== Protein abundance in unexposed human MDA-MB-231 breast cancer cells [1-317 of 1904] ==

MDA-MB-231 is a triple-negative, highly invasive human breast adenocarcinoma cell line with a mesenchymal-like phenotype. These cultures were left unexposed as controls in a study of 50 Hz extremely low-frequency magnetic fields, and their whole-cell proteins were measured by label-free mass spectrometry.

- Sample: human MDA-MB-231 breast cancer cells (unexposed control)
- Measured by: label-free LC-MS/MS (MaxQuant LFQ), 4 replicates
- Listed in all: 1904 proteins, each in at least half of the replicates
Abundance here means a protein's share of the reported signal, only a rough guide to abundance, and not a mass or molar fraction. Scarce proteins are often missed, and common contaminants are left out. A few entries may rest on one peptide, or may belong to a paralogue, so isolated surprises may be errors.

rank	gene	protein_name	amount (%)	seen_in
1	ACTB	Actin, cytoplasmic 1	4.2	4/4
2	VIM	Vimentin	3.4	4/4
3	ENO1	Alpha-enolase	2.4	4/4
4	EEF1A1	Elongation factor 1-alpha 1	1.9	4/4
5	GAPDH	Glyceraldehyde-3-phosphate dehydrogenase	1.7	4/4
6	HSP90AB1	Heat shock protein HSP 90-beta	1.5	4/4
7	MYH9	Myosin-9	1.4	4/4
8	H2AC20/H2AC18	Histone H2A type 2-C	1.4	4/4
9	PKM	Pyruvate kinase PKM	1.3	4/4
10	PLEC	Plectin	1.3	4/4
11	H2BC14/H2BC15	Histone H2B type 1-M	1.2	4/4
12	FLNB	Filamin-B	1.2	4/4
13	LDHA	L-lactate dehydrogenase A chain	1.2	4/4
14	S100A6	Protein S100-A6	1	4/4
15	HSPA8	Heat shock cognate 71 kDa protein	1	4/4
16	FLNA	Filamin-A	0.95	4/4
17	ACTN4	Alpha-actinin-4	0.94	4/4
18	NPM1	Nucleophosmin	0.84	4/4
19	YWHAZ	14-3-3 protein zeta/delta	0.82	4/4
20	LMNA	Prelamin-A/C	0.8	4/4
21	ALDOA	Fructose-bisphosphate aldolase A	0.79	4/4
22	PGK1	Phosphoglycerate kinase 1	0.71	4/4
23	HSPA5	Endoplasmic reticulum chaperone BiP	0.68	4/4
24	TUBA1C	Tubulin alpha-1C chain	0.68	4/4
25	Q8IWP6	Tubulin beta chain	0.65	2/4
26	LGALS1	Galectin-1	0.63	4/4
27	CFL1	Cofilin-1	0.62	4/4
28	PFN1	Profilin-1	0.6	4/4
29	ANXA2/ANXA2P2	Annexin A2	0.6	4/4
30	TLN1	Talin-1	0.58	4/4
31	EEF2	Elongation factor 2	0.55	4/4
32	AHNAK	Neuroblast differentiation-associated protein AHNAK	0.55	4/4
33	TPI1	Triosephosphate isomerase	0.54	4/4
34	CLTC	Clathrin heavy chain 1	0.53	4/4
35	HSP90AA1	Heat shock protein HSP 90-alpha	0.52	4/4
36	HNRNPA2B1	Heterogeneous nuclear ribonucleoproteins A2/B1	0.5	4/4
37	PPIA	Peptidyl-prolyl cis-trans isomerase A	0.49	4/4
38	FASN	Fatty acid synthase	0.46	4/4
39	ANXA1	Annexin A1	0.46	4/4
40	TXN	Thioredoxin	0.46	4/4
41	TUBB	Tubulin beta chain	0.45	4/4
42	TKT	Transketolase	0.45	4/4
43	HNRNPM	Heterogeneous nuclear ribonucleoprotein M	0.45	4/4
44	S100A4	Protein S100-A4	0.44	4/4
45	TUBA1A/TUBA3E	Tubulin alpha-1A chain	0.43	2/4
46	MSN	Moesin	0.43	4/4
47	ANXA5	Annexin A5	0.43	4/4
48	HSP90B1	Endoplasmin	0.43	4/4
49	GPI	Glucose-6-phosphate isomerase	0.43	4/4
50	CLIC1	Chloride intracellular channel protein 1	0.42	4/4
51	TUBB4B/TUBB4A	Tubulin beta-4B chain	0.42	2/4
52	PRDX1	Peroxiredoxin-1	0.41	4/4
53	KRT18	Keratin, type I cytoskeletal 18	0.4	4/4
54	NME2/NME2P1	Nucleoside diphosphate kinase B	0.4	4/4
55	NCL	Nucleolin	0.39	4/4
56	LDHB	L-lactate dehydrogenase B chain	0.39	4/4
57	VCP	Transitional endoplasmic reticulum ATPase	0.38	4/4
58	EEF1G	Elongation factor 1-gamma	0.35	4/4
59	YWHAE	14-3-3 protein epsilon	0.35	4/4
60	MYL6	Myosin light polypeptide 6	0.34	4/4
61	PGAM1	Phosphoglycerate mutase 1	0.34	4/4
62	EIF4A1	Eukaryotic initiation factor 4A-I	0.31	4/4
63	HNRNPK	Heterogeneous nuclear ribonucleoprotein K	0.3	4/4
64	EEF1D	Elongation factor 1-delta	0.28	4/4
65	UBA1	Ubiquitin-like modifier-activating enzyme 1	0.28	4/4
66	PCBP1	Poly(rC)-binding protein 1	0.27	4/4
67	CALR	Calreticulin	0.27	4/4
68	DYNC1H1	Cytoplasmic dynein 1 heavy chain 1	0.26	4/4
69	STIP1	Stress-induced-phosphoprotein 1	0.26	4/4
70	CCT8	T-complex protein 1 subunit theta	0.26	4/4
71	KPNB1	Importin subunit beta-1	0.25	4/4
72	CCT2	T-complex protein 1 subunit beta	0.25	4/4
73	LASP1	LIM and SH3 domain protein 1	0.25	4/4
74	RPL4	Large ribosomal subunit protein uL4	0.25	4/4
75	RPL3	Large ribosomal subunit protein uL3	0.25	4/4
76	PDIA3	Protein disulfide-isomerase A3	0.24	4/4
77	GDI2	Rab GDP dissociation inhibitor beta	0.24	4/4
78	HNRNPC	Heterogeneous nuclear ribonucleoproteins C1/C2	0.23	4/4
79	GARS1	Glycine--tRNA ligase	0.23	4/4
80	TGM2	Protein-glutamine gamma-glutamyltransferase 2	0.23	4/4
81	HNRNPU	Heterogeneous nuclear ribonucleoprotein U	0.23	4/4
82	SPTAN1	Spectrin alpha chain, non-erythrocytic 1	0.23	4/4
83	WDR1	WD repeat-containing protein 1	0.23	4/4
84	CAP1	Adenylyl cyclase-associated protein 1	0.22	4/4
85	RPL15	Large ribosomal subunit protein eL15	0.22	4/4
86	S100A11	Protein S100-A11	0.22	4/4
87	STMN1	Stathmin	0.22	4/4
88	YWHAB	14-3-3 protein beta/alpha	0.21	4/4
89	TMSB4X	Thymosin beta-4	0.21	2/4
90	P4HB	Protein disulfide-isomerase	0.21	4/4
91	CCT5	T-complex protein 1 subunit epsilon	0.21	4/4
92	RPSA	Small ribosomal subunit protein uS2	0.2	4/4
93	RPS2	Small ribosomal subunit protein uS5	0.2	4/4
94	CCT3	T-complex protein 1 subunit gamma	0.19	4/4
95	CCT7	T-complex protein 1 subunit eta	0.19	4/4
96	HSPD1	60 kDa heat shock protein, mitochondrial	0.19	4/4
97	RPLP0	Large ribosomal subunit protein uL10	0.19	4/4
98	RPS3A	Small ribosomal subunit protein eS1	0.19	4/4
99	TARS1	Threonine--tRNA ligase 1, cytoplasmic	0.19	4/4
100	CTSD	Cathepsin D	0.19	4/4
101	RPL6	Large ribosomal subunit protein eL6	0.18	4/4
102	HSPA1B/HSPA1A	Heat shock 70 kDa protein 1B	0.18	4/4
103	TCP1	T-complex protein 1 subunit alpha	0.18	4/4
104	PTBP1	Polypyrimidine tract-binding protein 1	0.18	4/4
105	VCL	Vinculin	0.18	4/4
106	SPTBN1	Spectrin beta chain, non-erythrocytic 1	0.17	4/4
107	ACTN1	Alpha-actinin-1	0.17	4/4
108	DNAJA1	DnaJ homolog subfamily A member 1	0.17	4/4
109	CCT4	T-complex protein 1 subunit delta	0.17	4/4
110	RPLP2	Large ribosomal subunit protein P2	0.17	4/4
111	RPL7	Large ribosomal subunit protein uL30	0.17	4/4
112	NONO	Non-POU domain-containing octamer-binding protein	0.17	4/4
113	TALDO1	Transaldolase	0.16	4/4
114	HNRNPA1	Heterogeneous nuclear ribonucleoprotein A1	0.16	4/4
115	RPL5	Large ribosomal subunit protein uL18	0.16	4/4
116	HNRNPD	Heterogeneous nuclear ribonucleoprotein D0	0.16	4/4
117	SFN	14-3-3 protein sigma	0.16	4/4
118	RAN	GTP-binding nuclear protein Ran	0.16	4/4
119	RPS12	Small ribosomal subunit protein eS12	0.16	4/4
120	PSMD2	26S proteasome non-ATPase regulatory subunit 2	0.15	4/4
121	ACLY	ATP-citrate synthase	0.15	4/4
122	PA2G4	Proliferation-associated protein 2G4	0.15	4/4
123	RPLP1	Large ribosomal subunit protein P1	0.15	4/4
124	CSE1L	Exportin-2	0.15	4/4
125	PFKP	ATP-dependent 6-phosphofructokinase, platelet type	0.15	4/4
126	RPL13	Large ribosomal subunit protein eL13	0.15	4/4
127	RPS7	Small ribosomal subunit protein eS7	0.15	4/4
128	PPP2R1A	Serine/threonine-protein phosphatase 2A 65 kDa regulatory subunit A alpha isoform	0.15	4/4
129	PLIN3	Perilipin-3	0.15	4/4
130	HSPA4	Heat shock 70 kDa protein 4	0.15	4/4
131	PPIB	Peptidyl-prolyl cis-trans isomerase B	0.14	4/4
132	EEF1B2	Elongation factor 1-beta	0.14	4/4
133	HNRNPH1	Heterogeneous nuclear ribonucleoprotein H	0.14	4/4
134	TPM4	Tropomyosin alpha-4 chain	0.14	4/4
135	CAPG	Macrophage-capping protein	0.14	4/4
136	RPS3	Small ribosomal subunit protein uS3	0.14	4/4
137	MTHFD1	C-1-tetrahydrofolate synthase, cytoplasmic	0.14	4/4
138	CAPN2	Calpain-2 catalytic subunit	0.14	4/4
139	PABPC1	Polyadenylate-binding protein 1	0.14	4/4
140	RPL7A	Large ribosomal subunit protein eL8	0.14	4/4
141	YWHAQ	14-3-3 protein theta	0.13	4/4
142	GANAB	Neutral alpha-glucosidase AB	0.13	4/4
143	NAMPT	Nicotinamide phosphoribosyltransferase	0.13	4/4
144	NAP1L1	Nucleosome assembly protein 1-like 1	0.13	4/4
145	KHSRP	Far upstream element-binding protein 2	0.13	4/4
146	RACK1	Small ribosomal subunit protein RACK1	0.13	4/4
147	PARK7	Parkinson disease protein 7	0.13	4/4
148	YBX1	Y-box-binding protein 1	0.13	4/4
149	CCT6A	T-complex protein 1 subunit zeta	0.13	4/4
150	RPS19	Small ribosomal subunit protein eS19	0.13	4/4
151	GSTP1	Glutathione S-transferase P	0.13	4/4
152	PDCD6IP	Programmed cell death 6-interacting protein	0.13	4/4
153	AHCY	Adenosylhomocysteinase	0.13	4/4
154	DKFZp686J1372	Epididymis luminal protein 189	0.13	2/4
155	HNRNPL	Heterogeneous nuclear ribonucleoprotein L	0.12	4/4
156	TAGLN2	Transgelin-2	0.12	4/4
157	HYOU1	Hypoxia up-regulated protein 1	0.12	4/4
158	DDX3X/DDX3Y	ATP-dependent RNA helicase DDX3X	0.12	4/4
159	CALM1	Calmodulin	0.12	4/4
160	MATR3	Matrin-3	0.12	4/4
161	PEBP1	Phosphatidylethanolamine-binding protein 1	0.12	4/4
162	CAPNS1	Calpain small subunit 1	0.12	4/4
163	CORO1C	Coronin-1C	0.12	4/4
164	ACTG1	Actin gamma 1	0.12	4/4
165	EIF3A	Eukaryotic translation initiation factor 3 subunit A	0.11	4/4
166	RPL10/RPL10L	Large ribosomal subunit protein uL16	0.11	4/4
167	MDH2	Malate dehydrogenase, mitochondrial	0.11	4/4
168	PCNA	Proliferating cell nuclear antigen	0.11	4/4
169	PRDX6	Peroxiredoxin-6	0.11	4/4
170	DHX9	ATP-dependent RNA helicase A	0.11	4/4
171	RPL12	Large ribosomal subunit protein uL11	0.11	4/4
172	PAICS	Bifunctional phosphoribosylaminoimidazole carboxylase/phosphoribosylaminoimidazole succinocarboxamide synthetase	0.11	4/4
173	RPS4X/RPS4Y2/RPS4Y1	Small ribosomal subunit protein eS4, X isoform	0.11	4/4
174	AP2B1	AP-2 complex subunit beta	0.11	4/4
175	PDIA4	Protein disulfide-isomerase A4	0.11	4/4
176	MDH1	Malate dehydrogenase, cytoplasmic	0.11	4/4
177	FLNC	Filamin-C	0.11	4/4
178	PLS3	Plastin-3	0.11	4/4
179	DDX39B	Spliceosome RNA helicase DDX39B	0.11	4/4
180	PCBP2	Poly(rC)-binding protein 2	0.11	4/4
181	TXNDC5	Thioredoxin domain-containing protein 5	0.11	4/4
182	DPYSL2	Dihydropyrimidinase-related protein 2	0.11	4/4
183	IPO5	Importin-5	0.1	4/4
184	RNH1	Ribonuclease inhibitor	0.1	4/4
185	RPL13A	Large ribosomal subunit protein uL13	0.1	4/4
186	RPL28	Large ribosomal subunit protein eL28	0.1	4/4
187	XRCC5	X-ray repair cross-complementing protein 5	0.1	4/4
188	TPT1	Translationally-controlled tumor protein	0.1	4/4
189	PGM1	Phosphoglucomutase-1	0.1	4/4
190	GSTO1	Glutathione S-transferase omega-1	0.1	4/4
191	GLO1	Lactoylglutathione lyase	0.1	4/4
192	RPS8	Small ribosomal subunit protein eS8	0.1	4/4
193	ANXA6	Annexin A6	0.1	4/4
194	PDIA6	Protein disulfide-isomerase A6	0.099	4/4
195	SFPQ	Splicing factor, proline- and glutamine-rich	0.098	4/4
196	PRDX2	Peroxiredoxin-2	0.097	4/4
197	EIF3C/EIF3CL	Eukaryotic translation initiation factor 3 subunit C	0.096	4/4
198	EIF5A/EIF5AL1	Eukaryotic translation initiation factor 5A-1	0.096	4/4
199	LMNB1	Lamin-B1	0.095	4/4
200	TUBA4A	Tubulin alpha-4A chain	0.093	4/4
201	G6PD	Glucose-6-phosphate 1-dehydrogenase	0.093	4/4
202	YWHAG	14-3-3 protein gamma	0.093	4/4
203	PSMA1	Proteasome subunit alpha type-1	0.093	4/4
204	HMGA1	High mobility group protein HMG-I/HMG-Y	0.093	4/4
205	PSME1	Proteasome activator complex subunit 1	0.092	4/4
206	RPS9	Small ribosomal subunit protein uS4	0.092	4/4
207	SERBP1	SERPINE1 mRNA-binding protein 1	0.092	4/4
208	IQGAP1	Ras GTPase-activating-like protein IQGAP1	0.091	4/4
209	DDX5	Probable ATP-dependent RNA helicase DDX5	0.091	4/4
210	SND1	Staphylococcal nuclease domain-containing protein 1	0.091	4/4
211	HSPA9	Stress-70 protein, mitochondrial	0.091	4/4
212	RPL18A	Large ribosomal subunit protein eL20	0.09	4/4
213	RPL19	Large ribosomal subunit protein eL19	0.088	4/4
214	RPL23A	Large ribosomal subunit protein uL23	0.087	4/4
215	ILF2	Interleukin enhancer-binding factor 2	0.086	4/4
216	HINT1	Adenosine 5'-monophosphoramidase HINT1	0.085	4/4
217	RPL32	Large ribosomal subunit protein eL32	0.085	4/4
218	RPS15	Small ribosomal subunit protein uS19	0.083	4/4
219	RPL31	Large ribosomal subunit protein eL31	0.083	4/4
220	RPL29	Large ribosomal subunit protein eL29	0.082	4/4
221	HMGN2	Non-histone chromosomal protein HMG-17	0.082	4/4
222	RBMX	RNA-binding motif protein, X chromosome	0.082	4/4
223	RPS6	Small ribosomal subunit protein eS6	0.082	4/4
224	ACTR3	Actin-related protein 3	0.081	4/4
225	IMPDH2	Inosine-5'-monophosphate dehydrogenase 2	0.081	4/4
226	VARS1	Valine--tRNA ligase	0.08	4/4
227	PFKM	ATP-dependent 6-phosphofructokinase, muscle type	0.08	4/4
228	RPL34	Large ribosomal subunit protein eL34	0.079	4/4
229	EIF3F	Eukaryotic translation initiation factor 3 subunit F	0.079	4/4
230	PSMC2	26S proteasome regulatory subunit 7	0.079	4/4
231	ACAT2	Acetyl-CoA acetyltransferase, cytosolic	0.079	4/4
232	RPS25	Small ribosomal subunit protein eS25	0.078	4/4
233	MAP4	Microtubule-associated protein 4	0.077	4/4
234	ARHGDIA	Rho GDP-dissociation inhibitor 1	0.077	4/4
235	RPS23	Small ribosomal subunit protein uS12	0.077	4/4
236	PHB1	Prohibitin 1	0.077	4/4
237	CNN3	Calponin-3	0.076	4/4
238	GOT1	Aspartate aminotransferase, cytoplasmic	0.076	4/4
239	CLIC4	Chloride intracellular channel protein 4	0.076	4/4
240	TRIM28	Transcription intermediary factor 1-beta	0.075	4/4
241	CPNE1	Copine-1	0.075	4/4
242	HSPH1	Heat shock protein 105 kDa	0.075	4/4
243	RBM3	RNA-binding protein 3	0.075	4/4
244	ERP29	Endoplasmic reticulum resident protein 29	0.074	4/4
245	CAPZA1	F-actin-capping protein subunit alpha-1	0.073	4/4
246	TPD52L2	Tumor protein D54	0.073	4/4
247	RPS18	Small ribosomal subunit protein uS13	0.073	4/4
248	RPL18	Large ribosomal subunit protein eL18	0.073	4/4
249	G3BP1	Ras GTPase-activating protein-binding protein 1	0.073	4/4
250	OLA1	Obg-like ATPase 1	0.073	4/4
251	PGD	6-phosphogluconate dehydrogenase, decarboxylating	0.073	4/4
252	RPS17	Small ribosomal subunit protein eS17	0.072	4/4
253	RPS11	Small ribosomal subunit protein uS17	0.072	4/4
254	SERPINH1	Serpin H1	0.072	4/4
255	ARF1/ARF3	ADP-ribosylation factor 1	0.071	4/4
256	EZR	Ezrin	0.071	4/4
257	ELAVL1	ELAV-like protein 1	0.071	4/4
258	RPS14	Small ribosomal subunit protein uS11	0.07	4/4
259	PSMA2	Proteasome subunit alpha type-2	0.07	4/4
260	MYL12B/MYL12A/MYL9	Myosin regulatory light chain 12B	0.07	4/4
261	CAPZB	F-actin-capping protein subunit beta	0.069	4/4
262	RPS26/RPS26P11	Small ribosomal subunit protein eS26	0.069	4/4
263	CAVIN1	Caveolae-associated protein 1	0.069	4/4
264	DHX15	ATP-dependent RNA helicase DHX15	0.068	4/4
265	HSPB1	Heat shock protein beta-1	0.068	4/4
266	COPG1	Coatomer subunit gamma-1	0.067	4/4
267	ARCN1	Coatomer subunit delta	0.067	4/4
268	XRCC6	X-ray repair cross-complementing protein 6	0.067	4/4
269	DSTN	Destrin	0.065	4/4
270	PYGB	Glycogen phosphorylase, brain form	0.064	4/4
271	HMGB1/HMGB1P1	High mobility group protein B1	0.064	4/4
272	GART	Trifunctional purine biosynthetic protein adenosine-3	0.064	4/4
273	ILF3	Interleukin enhancer-binding factor 3	0.064	2/4
274	PSMA6	Proteasome subunit alpha type-6	0.064	4/4
275	COPB1	Coatomer subunit beta	0.064	4/4
276	RPS5	Small ribosomal subunit protein uS7	0.063	4/4
277	DARS1	Aspartate--tRNA ligase, cytoplasmic	0.063	4/4
278	PSMB4	Proteasome subunit beta type-4	0.063	4/4
279	NUDC	Nuclear migration protein nudC	0.063	4/4
280	PSME2	Proteasome activator complex subunit 2	0.063	4/4
281	RAD23B	UV excision repair protein RAD23 homolog B	0.063	4/4
282	RPL23	Large ribosomal subunit protein uL14	0.062	4/4
283	PSMA4	Proteasome subunit alpha type-4	0.062	4/4
284	ATIC	Bifunctional purine biosynthesis protein ATIC	0.062	4/4
285	ANXA3	Annexin A3	0.062	4/4
286	PSMD11	26S proteasome non-ATPase regulatory subunit 11	0.062	4/4
287	EIF4G1	Eukaryotic translation initiation factor 4 gamma 1	0.061	4/4
288	F4ZW66	NF110b	0.06	2/4
289	H4C1	Histone H4	0.06	4/4
290	SRSF3	Serine/arginine-rich splicing factor 3	0.06	4/4
291	CDC37	Hsp90 co-chaperone Cdc37	0.06	4/4
292	RAB1A	Ras-related protein Rab-1A	0.06	4/4
293	SNRPD2	Small nuclear ribonucleoprotein Sm D2	0.06	4/4
294	RPL27A	Large ribosomal subunit protein uL15	0.059	4/4
295	PSMC6	26S proteasome regulatory subunit 10B	0.059	4/4
296	CAND1	Cullin-associated NEDD8-dissociated protein 1	0.059	4/4
297	DDB1	DNA damage-binding protein 1	0.059	4/4
298	EIF3I	Eukaryotic translation initiation factor 3 subunit I	0.058	4/4
299	RPL27	Large ribosomal subunit protein eL27	0.058	4/4
300	PSMC3	26S proteasome regulatory subunit 6A	0.058	4/4
301	RPL11	Large ribosomal subunit protein uL5	0.058	4/4
302	ATP1A1	Sodium/potassium-transporting ATPase subunit alpha-1	0.057	4/4
303	MAPRE1	Microtubule-associated protein RP/EB family member 1	0.057	4/4
304	PRKCSH	Glucosidase 2 subunit beta	0.057	4/4
305	PAK2	Serine/threonine-protein kinase PAK 2	0.057	4/4
306	EIF4A3	Eukaryotic initiation factor 4A-III	0.057	4/4
307	PNP	Purine nucleoside phosphorylase	0.057	4/4
308	RPL8	Large ribosomal subunit protein uL2	0.057	4/4
309	SERPINB1	Leukocyte elastase inhibitor	0.056	4/4
310	RPL35A	Large ribosomal subunit protein eL33	0.056	4/4
311	SLC25A5	ADP/ATP translocase 2	0.056	4/4
312	HSPE1	10 kDa heat shock protein, mitochondrial	0.056	4/4
313	UBE2N/UBE2NL	Ubiquitin-conjugating enzyme E2 N	0.056	4/4
314	EIF3L	Eukaryotic translation initiation factor 3 subunit L	0.056	4/4
315	NIBAN2	Protein Niban 2	0.055	4/4
316	RPS13	Small ribosomal subunit protein uS15	0.055	4/4
317	PPA1	Inorganic pyrophosphatase	0.055	4/4

Vimentin ranks second only to cytoplasmic actin, consistent with the mesenchymal character of this line, and the metastasis-associated S100A4 and S100A6 are also among the most abundant proteins. Actin-binding and adhesion proteins such as filamins, alpha-actinin-4, talin-1 and moesin are prominent alongside glycolytic enzymes.